Uncharacterized protein (PHPT1), Cavia porcellus

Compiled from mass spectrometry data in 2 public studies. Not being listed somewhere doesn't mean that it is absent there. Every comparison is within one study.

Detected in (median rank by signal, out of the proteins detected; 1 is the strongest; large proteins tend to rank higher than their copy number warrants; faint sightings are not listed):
- retina: no. 700 of 6600 (1 study)
- choroid: no. 1000 of 6700 (1 study)
- sclera: no. 1800 of 6100 (1 study)

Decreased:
- aortic constriction plus isoproterenol heart failure vs sham control — left ventricle free wall of guinea pig hearts — 1.5-fold (n=4)